## TG 54:3

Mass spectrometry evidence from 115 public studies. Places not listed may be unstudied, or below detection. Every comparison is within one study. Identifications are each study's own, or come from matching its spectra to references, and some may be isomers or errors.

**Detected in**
  blood plasma (Homo sapiens)	18 studies
  blood plasma (Mus musculus)	8 studies
  liver (Mus musculus)	8 studies
  blood serum (Homo sapiens)	6 studies
  feces (Homo sapiens)	4 studies
  sciatic nerve (Mus musculus)	3 studies
  blood plasma (Rattus norvegicus)	3 studies
  breast cancer cell lines (Homo sapiens)	2 studies
  kidney cancer cell lines (Homo sapiens)	2 studies
  liver cancer cell lines (Homo sapiens)	2 studies
  prostate cancer cell lines (Homo sapiens)	2 studies
  stomach cancer cell lines (Homo sapiens)	2 studies
  thyroid cancer cells (Homo sapiens)	2 studies
  urinary tract cancer cells (Homo sapiens)	2 studies
  urine (Homo sapiens)	2 studies
  Huh-7 Lok cells (Homo sapiens)	2 studies
  subcutaneous adipose tissue (Homo sapiens)	2 studies
  liver (Homo sapiens)	2 studies
  heart (Mus musculus)	2 studies
  cecal contents (Mus musculus)	2 studies
  peritoneal macrophages (Mus musculus)	2 studies
  bone marrow-derived macrophages (Mus musculus)	2 studies
  retina (Mus musculus)	2 studies
  skeletal muscle (Mus musculus)	2 studies
  cerebral cortex (Mus musculus)	2 studies
  lung airways (Mus musculus)	2 studies
  liver (Rattus norvegicus)	2 studies
  feces (microbial community with Homo sapiens)	2 studies
  eggs (Aedes albopictus)	1 study
  follicular fluid (Bos taurus)	1 study
  duodenum (Canis lupus familiaris)	1 study
  ileum (Canis lupus familiaris)	1 study
  blood plasma (Canis lupus familiaris)	1 study
  head (Drosophila melanogaster)	1 study
  autonomic ganglia cancer cell lines (Homo sapiens)	1 study
  biliary tract cancer cell lines (Homo sapiens)	1 study
  bone cancer cell lines (Homo sapiens)	1 study
  central nervous system cancer cell lines (Homo sapiens)	1 study
  endometrium cancer cell lines (Homo sapiens)	1 study
  haematopoietic and lymphoid cancer cell lines (Homo sapiens)	1 study
  large intestine cancer cell lines (Homo sapiens)	1 study
  lung cancer cell lines (Homo sapiens)	1 study
  esophagus cancer cell lines (Homo sapiens)	1 study
  ovary cancer cell lines (Homo sapiens)	1 study
  pancreas cancer cell lines (Homo sapiens)	1 study
  pleura cancer cell lines (Homo sapiens)	1 study
  salivary gland cancer cell lines (Homo sapiens)	1 study
  skin cancer cell lines (Homo sapiens)	1 study
  soft tissue cancer cell lines (Homo sapiens)	1 study
  upper aerodigestive tract cancer cell lines (Homo sapiens)	1 study
  MDA-MB-468 cells (Homo sapiens)	1 study
  adipocytes (Homo sapiens)	1 study
  Huh7 cells (Homo sapiens)	1 study
  GSC 8-11 cells (Homo sapiens)	1 study
  pancreatic cyst fluid (Homo sapiens)	1 study
  skeletal muscle (Homo sapiens)	1 study
  muscle (Homo sapiens)	1 study
  cerebrospinal fluid (Homo sapiens)	1 study
  AML cell lines (Homo sapiens)	1 study
  B-cell ALL cell lines (Homo sapiens)	1 study
  B-cell lymphoma cell lines (Homo sapiens)	1 study
  CML cell lines (Homo sapiens)	1 study
  Ewing sarcoma cell lines (Homo sapiens)	1 study
  T-cell ALL cell lines (Homo sapiens)	1 study
  T-cell lymphoma cell lines (Homo sapiens)	1 study
  bile duct cancer cell lines (Homo sapiens)	1 study
  chondrosarcoma cell lines (Homo sapiens)	1 study
  colorectal cancer cell lines (Homo sapiens)	1 study
  endometrial cancer cell lines (Homo sapiens)	1 study
  esophageal cancer cell lines (Homo sapiens)	1 study
  giant cell tumor cells (Homo sapiens)	1 study
  glioma cells (Homo sapiens)	1 study
  other leukemia cell lines (Homo sapiens)	1 study
  NSCLC cell lines (Homo sapiens)	1 study
  small cell lung cancer cells (Homo sapiens)	1 study
  Burkitt lymphoma cell lines (Homo sapiens)	1 study
  diffuse large B-cell lymphoma cell lines (Homo sapiens)	1 study
  Hodgkin lymphoma cell lines (Homo sapiens)	1 study
  medulloblastoma cell lines (Homo sapiens)	1 study
  melanoma cell lines (Homo sapiens)	1 study
  mesothelioma cell lines (Homo sapiens)	1 study
  multiple myeloma cells (Homo sapiens)	1 study
  neuroblastoma cell lines (Homo sapiens)	1 study
  osteosarcoma cell lines (Homo sapiens)	1 study
  ovarian cancer cell lines (Homo sapiens)	1 study
  pancreatic cancer cell lines (Homo sapiens)	1 study
  soft tissue sarcoma cells (Homo sapiens)	1 study
  upper aerodigestive cancer cells (Homo sapiens)	1 study
  K562 cells (Homo sapiens)	1 study
  tongue (Homo sapiens)	1 study
  BT-549 cells (Homo sapiens)	1 study
  CD4+ T cells (Homo sapiens)	1 study
  breast milk (Homo sapiens)	1 study
  visceral adipose tissue (Homo sapiens)	1 study
  prostate (Homo sapiens)	1 study
  22Rv1 cells (Homo sapiens)	1 study
  BE(2) cells (Homo sapiens)	1 study
  CHLA-122 cells (Homo sapiens)	1 study
  CHLA-15 cells (Homo sapiens)	1 study
  hepatocytes (Homo sapiens)	1 study
  HCT116 cells (Homo sapiens)	1 study
  brain organoids (Homo sapiens)	1 study
  intestinal lumen (Homo sapiens)	1 study
  stool (Homo sapiens)	1 study
  HEK293T cells (Homo sapiens)	1 study
  thyroid (Homo sapiens)	1 study
  hippocampus (Homo sapiens)	1 study
  aortic valve (Homo sapiens)	1 study
  frontal cortex (Homo sapiens)	1 study
  Hep3B cells (Homo sapiens)	1 study
  A549 cells (Homo sapiens)	1 study
  juvenile whole animal (Metacarcinus magister)	1 study
  proximal small intestine (Mus musculus)	1 study
  distal small intestine (Mus musculus)	1 study
  dorsal root ganglion (Mus musculus)	1 study
  macrophages (Mus musculus)	1 study
  epididymal adipose tissue (Mus musculus)	1 study
  cecum (Mus musculus)	1 study
  cecum (Mus musculus with Bacteroides thetaiotaomicron)	1 study
  kidney (Mus musculus)	1 study
  blood serum (Mus musculus)	1 study
  inguinal adipose tissue (Mus musculus)	1 study
  perigonadal adipose tissue (Mus musculus)	1 study
  heart ventricle (Mus musculus)	1 study
  MC38 tumor (Mus musculus)	1 study
  visceral adipose tissue (Mus musculus)	1 study
  feces (Mus musculus)	1 study
  CD4+ T cells (Mus musculus)	1 study
  portal vein plasma (Mus musculus)	1 study
  supraspinatus muscle (Rattus norvegicus)	1 study
  distal colon (Rattus norvegicus)	1 study
  colon (Rattus norvegicus)	1 study
  intestinal neoplasm (Rattus norvegicus)	1 study
  blood serum (Rattus norvegicus)	1 study
  gastrocnemius muscle (Rattus norvegicus)	1 study
  heart (Rattus norvegicus)	1 study
  kidney (Rattus norvegicus)	1 study
  lung (Rattus norvegicus)	1 study
  fruit (Solanum lycopersicum)	1 study

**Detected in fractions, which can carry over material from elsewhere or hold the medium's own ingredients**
  corpus luteum, lipid droplets (Bos taurus)	1 study
  culture medium (Homo sapiens)	1 study
  blood plasma, HDL (Homo sapiens)	1 study
  skeletal muscle, mitochondria (Homo sapiens)	1 study
  frontal cortex, extracellular vesicles (Homo sapiens)	1 study
  kidney cortex, mitochondria (Rattus norvegicus)	1 study
  cultured cells, culture medium (Veillonella parvula)	1 study

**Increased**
  blood plasma from adult women | monounsaturated fat diet (4 weeks) vs baseline | 1.9× (n=6)
  blood plasma of mice | db/db diabetic vs db/m control | 2.5× (n=5)
  blood plasma of male C57BL/6 mice | diet reversal to 10% fat vs continued high-fat diet, both with streptozotocin, at 24 weeks | 2.6× (n=9)
  blood plasma from adult patients undergoing surgery | NASH vs normal liver histology | 1.5× (n=20)
  blood plasma of healthy adults in a meal-challenge crossover study | 2 h after control fat meal vs fasting baseline | 2.3× (n=20)
  blood plasma of healthy adult volunteers | 2 h vs 0 h after a control-fat meal | 2.5× (n=20)
  blood plasma of healthy adults | 2 h vs 0 h after control fat meal | 2.5× (n=20)
  blood plasma of healthy adults | 4 h vs 0 h after control fat meal | 2.1× (n=20)
  blood plasma of healthy adults | 2 h vs 0 h after a control fat meal | 2× (n=20)
  blood plasma of healthy adult humans | 2 h vs 0 h after control fat meal | 2.5× (n=20)
  blood plasma of rats fed a high-fat diet vs blood plasma of rats fed a low-fat control diet | high-fat diet vs low-fat control diet, after meal | 1.6× (n=10)
  blood plasma of adult male FVB/NJ mice | streptozotocin-induced diabetes (16 weeks) vs non-diabetic vehicle | 4.5× (n=6)
  human iPSC-derived brain organoids | PTEN and TP53 knockout vs wild type, both 1 month old | 2.4× (n=5)
  human iPSC-derived brain organoids | PTEN, TP53, CDKN2A and CDKN2B knockout vs wild type, both 1 month old | 2.5× (n=5)
  human iPSC-derived brain organoids | PTEN and TP53 knockout vs wild type, both 4 months old | 4.1× (n=5)
  human iPSC-derived brain organoids | PTEN, TP53, CDKN2A and CDKN2B knockout vs wild type, both 4 months old | 3× (n=5)
  dorsal root ganglia of male C57BL/6 mice | high-fat diet vs control diet, at 16 weeks | 3.6× (n=10)
  dorsal root ganglia of male C57BL/6 mice | high-fat diet vs control diet, at 24 weeks | 3.2× (n=10)
  stool of healthy adult volunteers | vegan diet vs omnivore diet | 3.2× (n=8)
  human HCT 116 colon carcinoma cells | outer layer of 3D spheroid vs 2D monolayer | 3.6× (n=4)
  left ventricle heart tissue of mice | infarct region 3 h after ischemia/reperfusion vs sham control | 5.9× (n=6)
  left ventricle heart tissue of mice | border region 3 h after ischemia/reperfusion vs sham control | 3.6× (n=6)
  human Hep3B cells expressing wild-type PNPLA3 | oleic acid (24 h) vs basal medium, in wild-type PNPLA3 cells | 3.1× (n=12)
  human Hep3B cells expressing PNPLA3(I148M) | oleic acid (24 h) vs basal medium, in PNPLA3(I148M) cells | 3.7× (n=12)
  cultured primary human hepatocytes | fatty acid-enriched medium vs untreated | 2.5× (n=4)
  human K562 cells | 1000 nM methotrexate (24 h) vs vehicle | 2.9× (n=10)
  liver of female humanized PPARa mice | PFOA vs vehicle | 2.6× (n=6)
  liver of male humanized PPARa mice | PFOA vs vehicle | 4× (n=5)
  liver of adult male C57BL/6 mice | maternal high-fat diet vs maternal control diet, offspring on control diet | 6.2× (n=5)
  liver of adult male C57BL/6 mice | high-fat diet for mother and offspring vs control diet for both | 7.8× (n=4)
  femoral muscle of male C57BL/6J mice | aged (112 weeks) vs young (8 weeks) | 1.5× (n=5)
  left supraspinatus muscle of rats | 60 days after rotator cuff tear vs before tear | 2.9× (n=5)
  visceral adipose tissue of C57BL/6 mice bearing MC38 tumors | high fat diet vs control diet | 3.2× (n=5)

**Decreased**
  blood plasma of male C57BL/6 mice | high-fat diet vs control diet, at 16 weeks | 3.6× (n=10)
  blood plasma of Ldlr-/- mice fed a high-fat diet enriched in trans unsaturated fatty acids | myriocin vs no myriocin, both on trans-unsaturated high-fat diet | 1.8× (n=10)
  serum of adult mice | fasted vs fed in TgL mice after tamoxifen | 1.6× (n=4)
  serum of 250-day-old female mice | high fat diet vs control diet, in Chchd10 S55L mutant mice | 2× (n=6)
  colon of rats | fish oil vs control | 2.4× (n=3)
  colon of rats | fish oil vs no fish oil, both with AOM | 1.9× (n=3)
  distal colon of rats | fish oil vs no fish oil, without tumor | 1.9× (n=3)
  dorsal root ganglia of male C57BL/6 mice | diet reversal to 10% fat vs continued high-fat diet, at 24 weeks | 1.9× (n=10)
  dorsal root ganglia of male C57BL/6 mice | diet reversal to 10% fat vs continued high-fat diet, both with streptozotocin, at 24 weeks | 2.2× (n=10)
  stool of healthy adult volunteers | exclusive enteral nutrition diet vs omnivore diet | 3.4× (n=10)
  ventricles of 26-week-old female mice | dilated cardiomyopathy vs non-transgenic, both on standard chow | 2× (n=8)
  ventricles of 26-week-old female mice | alkylglycerol diet vs standard chow, in dilated cardiomyopathy | 3.1× (n=7)
  ventricles of 26-week-old female mice | alkylglycerol diet vs standard chow, in non-transgenic mice | 3.6× (n=11)
  ventricles of 26-week-old male mice | alkylglycerol diet vs standard chow, in dilated cardiomyopathy | 3× (n=8)
  ventricles of 26-week-old male mice | alkylglycerol diet vs standard chow, in non-transgenic mice | 2.4× (n=7)
  liver of adult male C57BL/6 mice | macrophage Hif1a knockout vs wild type, maternal high-fat diet and control diet for offspring | 5.6× (n=5)